## Retinoic acid-induced differentiation of cultured mouse spermatogonia: protein changes

Cultured undifferentiated mouse spermatogonia were treated with retinoic acid for 36 hours and compared with untreated cells. In the testis, retinoic acid triggers spermatogonial differentiation, switching on genes such as Stra8 and Kit on the way towards meiosis. The study links this transition to a shift in energy production from glycolysis towards mitochondrial respiration.

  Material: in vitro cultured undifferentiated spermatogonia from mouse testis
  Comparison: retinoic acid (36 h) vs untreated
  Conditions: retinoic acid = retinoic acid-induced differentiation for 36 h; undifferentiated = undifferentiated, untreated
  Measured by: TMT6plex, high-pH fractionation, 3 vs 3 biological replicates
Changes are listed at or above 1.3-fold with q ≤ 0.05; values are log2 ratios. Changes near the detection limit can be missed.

Of 4610 proteins compared, 28 were higher and 84 lower in “retinoic acid” than in “undifferentiated”.

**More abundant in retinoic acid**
{"symbol": "Stra8", "accession": "P70278", "protein name": "Stimulated by retinoic acid gene 8 protein", "log2 fold change": "+1.6", "replicates agreeing": "3/3"}
{"symbol": "Calb2", "accession": "Q08331", "protein name": "Calretinin", "log2 fold change": "+0.9", "replicates agreeing": "3/3"}
{"symbol": "Sycp3", "accession": "P70281", "protein name": "Synaptonemal complex protein 3", "log2 fold change": "+0.8", "replicates agreeing": "3/3"}
{"symbol": "Alpl", "accession": "P09242", "protein name": "Alkaline phosphatase, tissue-nonspecific isozyme", "log2 fold change": "+0.8", "replicates agreeing": "3/3"}
{"symbol": "Foxo3", "accession": "Q9WVH4", "protein name": "Forkhead box protein O3", "log2 fold change": "+0.7", "replicates agreeing": "3/3"}
{"symbol": "Gca", "accession": "Q8VC88", "protein name": "Grancalcin", "log2 fold change": "+0.7", "replicates agreeing": "3/3"}
{"symbol": "Wdr91", "accession": "Q7TMQ7", "protein name": "WD repeat-containing protein 91", "log2 fold change": "+0.7", "replicates agreeing": "3/3"}
{"symbol": "Crabp1", "accession": "P62965", "protein name": "Cellular retinoic acid-binding protein 1", "log2 fold change": "+0.6", "replicates agreeing": "3/3"}
{"symbol": "Blvrb", "accession": "Q923D2", "protein name": "Flavin reductase (NADPH)", "log2 fold change": "+0.6", "replicates agreeing": "3/3"}
{"symbol": "Ndrg4", "accession": "Q8BTG7", "protein name": "Protein NDRG4", "log2 fold change": "+0.6", "replicates agreeing": "3/3"}
{"symbol": "Rbp1", "accession": "Q00915", "protein name": "Retinol-binding protein 1", "log2 fold change": "+0.5", "replicates agreeing": "3/3"}
{"symbol": "Cnpy4", "accession": "Q8BQ47", "protein name": "Protein canopy homolog 4", "log2 fold change": "+0.5", "replicates agreeing": "3/3"}
{"symbol": "Ophn1", "accession": "Q99J31", "protein name": "Oligophrenin-1", "log2 fold change": "+0.5", "replicates agreeing": "3/3"}
{"symbol": "Baiap2l1", "accession": "Q9DBJ3", "protein name": "BAR/IMD domain-containing adapter protein 2-like 1", "log2 fold change": "+0.5", "replicates agreeing": "3/3"}
{"symbol": "Nfatc2ip", "accession": "O09130", "protein name": "NFATC2-interacting protein", "log2 fold change": "+0.5", "replicates agreeing": "3/3"}
{"symbol": "Lypla1", "accession": "P97823", "protein name": "Acyl-protein thioesterase 1", "log2 fold change": "+0.5", "replicates agreeing": "3/3"}
{"symbol": "Uchl1", "accession": "Q9R0P9", "protein name": "Ubiquitin carboxyl-terminal hydrolase isozyme L1", "log2 fold change": "+0.5", "replicates agreeing": "3/3"}
{"symbol": "Leo1", "accession": "Q5XJE5", "protein name": "RNA polymerase-associated protein LEO1", "log2 fold change": "+0.4", "replicates agreeing": "3/3"}
{"symbol": "Coq8a", "accession": "Q60936", "protein name": "Atypical kinase COQ8A, mitochondrial", "log2 fold change": "+0.4", "replicates agreeing": "3/3"}
{"symbol": "Rhpn2", "accession": "Q8BWR8", "protein name": "Rhophilin-2", "log2 fold change": "+0.4", "replicates agreeing": "3/3"}
{"symbol": "Anp32a", "accession": "O35381", "protein name": "Acidic leucine-rich nuclear phosphoprotein 32 family member A", "log2 fold change": "+0.4", "replicates agreeing": "3/3"}
{"symbol": "Lsm5", "accession": "H3BKC5", "protein name": "LSM5 homolog, U6 small nuclear RNA and mRNA degradation associated", "log2 fold change": "+0.4", "replicates agreeing": "3/3"}
{"symbol": "Coq7", "accession": "P97478", "protein name": "NADPH-dependent 3-demethoxyubiquinone 3-hydroxylase, mitochondrial", "log2 fold change": "+0.4", "replicates agreeing": "3/3"}
{"symbol": "Hadh", "accession": "Q61425", "protein name": "Hydroxyacyl-coenzyme A dehydrogenase, mitochondrial", "log2 fold change": "+0.4", "replicates agreeing": "3/3"}
{"symbol": "Sap30", "accession": "O88574", "protein name": "Histone deacetylase complex subunit SAP30", "log2 fold change": "+0.4", "replicates agreeing": "3/3"}
{"symbol": "Snrnp35", "accession": "Q9D384", "protein name": "U11/U12 small nuclear ribonucleoprotein 35 kDa protein", "log2 fold change": "+0.4", "replicates agreeing": "3/3"}
{"symbol": "Coq6", "accession": "Q8R1S0", "protein name": "Ubiquinone biosynthesis monooxygenase COQ6, mitochondrial", "log2 fold change": "+0.4", "replicates agreeing": "3/3"}
{"symbol": "Mios", "accession": "Q8VE19", "protein name": "GATOR2 complex protein MIOS", "log2 fold change": "+0.4", "replicates agreeing": "3/3"}

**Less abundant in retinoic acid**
{"symbol": "Spa17", "accession": "Q62252", "protein": "Sperm surface protein Sp17", "log2 fold change": -2.6, "replicates agreeing": "3/3"}
{"symbol": "Derl2", "accession": "Q8BNI4", "protein": "Derlin-2", "log2 fold change": -1.6, "replicates agreeing": "2/2"}
{"symbol": "Epha2", "accession": "Q03145", "protein": "Ephrin type-A receptor 2", "log2 fold change": -1.5, "replicates agreeing": "3/3"}
{"symbol": "Lgals7", "accession": "O54974", "protein": "Galectin-7", "log2 fold change": -1.1, "replicates agreeing": "3/3"}
{"symbol": "Ripk3", "accession": "Q9QZL0", "protein": "Receptor-interacting serine/threonine-protein kinase 3", "log2 fold change": -1.1, "replicates agreeing": "3/3"}
{"symbol": "Ldlr", "accession": "P35951", "protein": "Low-density lipoprotein receptor", "log2 fold change": -1.1, "replicates agreeing": "3/3"}
{"symbol": "Hmgcs1", "accession": "Q8JZK9", "protein": "Hydroxymethylglutaryl-CoA synthase, cytoplasmic", "log2 fold change": -1.0, "replicates agreeing": "3/3"}
{"symbol": "Pclaf", "accession": "Q9CQX4", "protein": "PCNA-associated factor", "log2 fold change": -1.0, "replicates agreeing": "3/3"}
{"symbol": "Rasa3", "accession": "Q60790", "protein": "Ras GTPase-activating protein 3", "log2 fold change": -0.9, "replicates agreeing": "3/3"}
{"symbol": "Upf3b", "accession": "Q3ULL6", "protein": "UPF3 regulator of nonsense transcripts homolog B (yeast)", "log2 fold change": -0.8, "replicates agreeing": "3/3"}
{"symbol": "Fblim1", "accession": "Q71FD7", "protein": "Filamin-binding LIM protein 1", "log2 fold change": -0.8, "replicates agreeing": "3/3"}
{"symbol": "Nid2", "accession": "O88322", "protein": "Nidogen-2", "log2 fold change": -0.8, "replicates agreeing": "3/3"}
{"symbol": "Mea1", "accession": "Q64327", "protein": "Male-enhanced antigen 1", "log2 fold change": -0.8, "replicates agreeing": "3/3"}
{"symbol": "Sdc4", "accession": "O35988", "protein": "Syndecan-4", "log2 fold change": -0.7, "replicates agreeing": "3/3"}
{"symbol": "Sall3", "accession": "Q62255", "protein": "Sal-like protein 3", "log2 fold change": -0.7, "replicates agreeing": "3/3"}
{"symbol": "Cyp51a1", "accession": "Q8K0C4", "protein": "Lanosterol 14-alpha demethylase", "log2 fold change": -0.7, "replicates agreeing": "3/3"}
{"symbol": "Nherf1", "accession": "P70441", "protein": "Na(+)/H(+) exchange regulatory cofactor NHE-RF1", "log2 fold change": -0.7, "replicates agreeing": "3/3"}
{"symbol": "Serpinh1", "accession": "P19324", "protein": "Serpin H1", "log2 fold change": -0.7, "replicates agreeing": "3/3"}
{"symbol": "Spint1", "accession": "Q9R097", "protein": "Kunitz-type protease inhibitor 1", "log2 fold change": -0.7, "replicates agreeing": "3/3"}
{"symbol": "Ndufaf6", "accession": "A2AIL4", "protein": "NADH dehydrogenase (ubiquinone) complex I, assembly factor 6", "log2 fold change": -0.7, "replicates agreeing": "3/3"}
{"symbol": "Fyn", "accession": "P39688", "protein": "Tyrosine-protein kinase Fyn", "log2 fold change": -0.7, "replicates agreeing": "3/3"}
{"symbol": "Cdca5", "accession": "Q9CPY3", "protein": "Sororin", "log2 fold change": -0.6, "replicates agreeing": "3/3"}
{"symbol": "Cnn2", "accession": "Q08093", "protein": "Calponin-2", "log2 fold change": -0.6, "replicates agreeing": "3/3"}
{"symbol": "Crmp1", "accession": "P97427", "protein": "Dihydropyrimidinase-related protein 1", "log2 fold change": -0.6, "replicates agreeing": "3/3"}
{"symbol": "Rrm2", "accession": "P11157", "protein": "Ribonucleoside-diphosphate reductase subunit M2", "log2 fold change": -0.6, "replicates agreeing": "3/3"}
{"symbol": "Prex1", "accession": "Q69ZK0", "protein": "Phosphatidylinositol 3,4,5-trisphosphate-dependent Rac exchanger 1 protein", "log2 fold change": -0.6, "replicates agreeing": "3/3"}
{"symbol": "Fam204a", "accession": "Q8C6C7", "protein": "Protein FAM204A", "log2 fold change": -0.6, "replicates agreeing": "3/3"}
{"symbol": "Retreg3", "accession": "Q9CQV4", "protein": "Reticulophagy regulator 3", "log2 fold change": -0.6, "replicates agreeing": "3/3"}
{"symbol": "Slc2a3", "accession": "P32037", "protein": "Solute carrier family 2, facilitated glucose transporter member 3", "log2 fold change": -0.6, "replicates agreeing": "3/3"}
{"symbol": "Hax1", "accession": "O35387", "protein": "HCLS1-associated protein X-1", "log2 fold change": -0.6, "replicates agreeing": "3/3"}
{"symbol": "Hk2", "accession": "O08528", "protein": "Hexokinase-2", "log2 fold change": -0.6, "replicates agreeing": "3/3"}
{"symbol": "Utf1", "accession": "Q6J1H4", "protein": "Undifferentiated embryonic cell transcription factor 1", "log2 fold change": -0.6, "replicates agreeing": "3/3"}
{"symbol": "Fads2", "accession": "Q9Z0R9", "protein": "Acyl-CoA 6-desaturase", "log2 fold change": -0.6, "replicates agreeing": "3/3"}
{"symbol": "Irf2bpl", "accession": "Q8K3X4", "protein": "Probable E3 ubiquitin-protein ligase IRF2BPL", "log2 fold change": -0.6, "replicates agreeing": "3/3"}
{"symbol": "Nab2", "accession": "Q61127", "protein": "NGFI-A-binding protein 2", "log2 fold change": -0.5, "replicates agreeing": "3/3"}
{"symbol": "Nefm", "accession": "P08553", "protein": "Neurofilament medium polypeptide", "log2 fold change": -0.5, "replicates agreeing": "3/3"}
{"symbol": "Txndc12", "accession": "Q9CQU0", "protein": "Thioredoxin domain-containing protein 12", "log2 fold change": -0.5, "replicates agreeing": "3/3"}
{"symbol": "Ppic", "accession": "P30412", "protein": "Peptidyl-prolyl cis-trans isomerase C", "log2 fold change": -0.5, "replicates agreeing": "3/3"}
{"symbol": "Tex2", "accession": "Q6ZPJ0", "protein": "Testis-expressed protein 2", "log2 fold change": -0.5, "replicates agreeing": "3/3"}
{"symbol": "Plod1", "accession": "Q9R0E2", "protein": "Procollagen-lysine,2-oxoglutarate 5-dioxygenase 1", "log2 fold change": -0.5, "replicates agreeing": "3/3"}
{"symbol": "Fdft1", "accession": "P53798", "protein": "Squalene synthase", "log2 fold change": -0.5, "replicates agreeing": "3/3"}
{"symbol": "Slc12a4", "accession": "Q9JIS8", "protein": "Solute carrier family 12 member 4", "log2 fold change": -0.5, "replicates agreeing": "3/3"}
{"symbol": "Myo1c", "accession": "Q9WTI7", "protein": "Unconventional myosin-Ic", "log2 fold change": -0.5, "replicates agreeing": "3/3"}
{"symbol": "Gfpt2", "accession": "Q9Z2Z9", "protein": "Glutamine--fructose-6-phosphate aminotransferase [isomerizing] 2", "log2 fold change": -0.5, "replicates agreeing": "3/3"}
{"symbol": "Esrp1", "accession": "Q3US41", "protein": "Epithelial splicing regulatory protein 1", "log2 fold change": -0.5, "replicates agreeing": "3/3"}
{"symbol": "Krt8", "accession": "P11679", "protein": "Keratin, type II cytoskeletal 8", "log2 fold change": -0.5, "replicates agreeing": "3/3"}
{"symbol": "Taf7l", "accession": "Q9D3R9", "protein": "Transcription initiation factor TFIID subunit 7-like", "log2 fold change": -0.5, "replicates agreeing": "3/3"}
{"symbol": "Atad2", "accession": "Q8CDM1", "protein": "ATPase family AAA domain-containing protein 2", "log2 fold change": -0.5, "replicates agreeing": "3/3"}
{"symbol": "Gnas", "accession": "Q6R0H7", "protein": "Guanine nucleotide-binding protein G(s) subunit alpha isoforms XLas", "log2 fold change": -0.5, "replicates agreeing": "3/3"}
{"symbol": "Szrd1", "accession": "Q6NXN1", "protein": "SUZ RNA-binding domain-containing", "log2 fold change": -0.5, "replicates agreeing": "3/3"}
{"symbol": "Arl6ip1", "accession": "Q9JKW0", "protein": "ADP-ribosylation factor-like protein 6-interacting protein 1", "log2 fold change": -0.5, "replicates agreeing": "3/3"}
{"symbol": "Ldha", "accession": "P06151", "protein": "L-lactate dehydrogenase A chain", "log2 fold change": -0.5, "replicates agreeing": "3/3"}
{"symbol": "Mcam", "accession": "Q8R2Y2", "protein": "Cell surface glycoprotein MUC18", "log2 fold change": -0.5, "replicates agreeing": "3/3"}
{"symbol": "Optn", "accession": "Q8K3K8", "protein": "Optineurin", "log2 fold change": -0.5, "replicates agreeing": "3/3"}
{"symbol": "Stat3", "accession": "P42227", "protein": "Signal transducer and activator of transcription 3", "log2 fold change": -0.5, "replicates agreeing": "3/3"}
{"symbol": "Lonp2", "accession": "Q9DBN5", "protein": "Lon protease homolog 2, peroxisomal", "log2 fold change": -0.5, "replicates agreeing": "3/3"}
{"symbol": "Hsd17b12", "accession": "O70503", "protein": "Very-long-chain 3-oxoacyl-CoA reductase", "log2 fold change": -0.5, "replicates agreeing": "3/3"}
{"symbol": "Rbis", "accession": "Q0VG62", "protein": "Ribosomal biogenesis factor", "log2 fold change": -0.4, "replicates agreeing": "3/3"}
{"symbol": "Uhrf1", "accession": "Q8VDF2", "protein": "E3 ubiquitin-protein ligase UHRF1", "log2 fold change": -0.4, "replicates agreeing": "3/3"}
{"symbol": "Ung", "accession": "P97931", "protein": "Uracil-DNA glycosylase", "log2 fold change": -0.4, "replicates agreeing": "3/3"}
{"symbol": "Sptlc2", "accession": "P97363", "protein": "Serine palmitoyltransferase 2", "log2 fold change": -0.4, "replicates agreeing": "3/3"}
{"symbol": "Large2", "accession": "Q5XPT3", "protein": "Xylosyl- and glucuronyltransferase LARGE2", "log2 fold change": -0.4, "replicates agreeing": "3/3"}
{"symbol": "Tardbp", "accession": "Q921F2", "protein": "TAR DNA-binding protein 43", "log2 fold change": -0.4, "replicates agreeing": "3/3"}
{"symbol": "Map7d1", "accession": "A2AJI0", "protein": "MAP7 domain-containing protein 1", "log2 fold change": -0.4, "replicates agreeing": "3/3"}
{"symbol": "Jakmip1", "accession": "Q8BVL9", "protein": "Janus kinase and microtubule-interacting protein 1", "log2 fold change": -0.4, "replicates agreeing": "3/3"}
{"symbol": "Pus10", "accession": "Q9D3U0", "protein": "tRNA pseudouridine synthase Pus10", "log2 fold change": -0.4, "replicates agreeing": "3/3"}
{"symbol": "Anxa2", "accession": "P07356", "protein": "Annexin A2", "log2 fold change": -0.4, "replicates agreeing": "3/3"}
{"symbol": "Tapbp", "accession": "Q9R233", "protein": "Tapasin", "log2 fold change": -0.4, "replicates agreeing": "3/3"}
{"symbol": "Zyx", "accession": "Q62523", "protein": "Zyxin", "log2 fold change": -0.4, "replicates agreeing": "3/3"}
{"symbol": "Helz", "accession": "Q6DFV5", "protein": "Probable helicase with zinc finger domain", "log2 fold change": -0.4, "replicates agreeing": "3/3"}
{"symbol": "Cd9", "accession": "P40240", "protein": "CD9 antigen", "log2 fold change": -0.4, "replicates agreeing": "3/3"}
{"symbol": "P4ha2", "accession": "Q60716", "protein": "Prolyl 4-hydroxylase subunit alpha-2", "log2 fold change": -0.4, "replicates agreeing": "3/3"}
{"symbol": "Plod2", "accession": "Q9R0B9", "protein": "Procollagen-lysine,2-oxoglutarate 5-dioxygenase 2", "log2 fold change": -0.4, "replicates agreeing": "3/3"}
{"symbol": "S100a11", "accession": "P50543", "protein": "Protein S100-A11", "log2 fold change": -0.4, "replicates agreeing": "3/3"}
{"symbol": "Mical1", "accession": "Q8VDP3", "protein": "[F-actin]-monooxygenase MICAL1", "log2 fold change": -0.4, "replicates agreeing": "3/3"}
{"symbol": "Arhgap35", "accession": "Q91YM2", "protein": "Rho GTPase-activating protein 35", "log2 fold change": -0.4, "replicates agreeing": "3/3"}
{"symbol": "Tjp2", "accession": "Q9Z0U1", "protein": "Tight junction protein 2", "log2 fold change": -0.4, "replicates agreeing": "3/3"}
{"symbol": "Mafg", "accession": "O54790", "protein": "Transcription factor MafG", "log2 fold change": -0.4, "replicates agreeing": "3/3"}
{"symbol": "Pald1", "accession": "P70261", "protein": "Paladin", "log2 fold change": -0.4, "replicates agreeing": "3/3"}
{"symbol": "Slc2a1", "accession": "P17809", "protein": "Solute carrier family 2, facilitated glucose transporter member 1", "log2 fold change": -0.4, "replicates agreeing": "3/3"}
{"symbol": "Tagln2", "accession": "Q9WVA4", "protein": "Transgelin-2", "log2 fold change": -0.4, "replicates agreeing": "3/3"}
{"symbol": "Sfmbt2", "accession": "Q5DTW2", "protein": "Scm-like with four MBT domains protein 2", "log2 fold change": -0.4, "replicates agreeing": "3/3"}
{"symbol": "Emb", "accession": "P21995", "protein": "Embigin", "log2 fold change": -0.4, "replicates agreeing": "3/3"}
{"symbol": "Hmgn3", "accession": "Q9DCB1", "protein": "High mobility group nucleosome-binding domain-containing protein 3", "log2 fold change": -0.4, "replicates agreeing": "3/3"}

STRA8 and the meiotic protein SYCP3 rise, as do the retinoid-handling proteins CRABP1 and RBP1, all expected responses to retinoic acid. Cholesterol-synthesis enzymes (HMGCS1, CYP51A1), the cholesterol-uptake receptor LDLR and proliferation-linked proteins such as PCLAF, RRM2 and UHRF1 are lower, while the ubiquinone-synthesis enzymes COQ6, COQ7 and COQ8A are modestly higher. The cells were grown on feeder layers, so lower levels of matrix and fibroblast-type proteins such as SERPINH1 and nidogen-2 could partly reflect differing feeder carryover.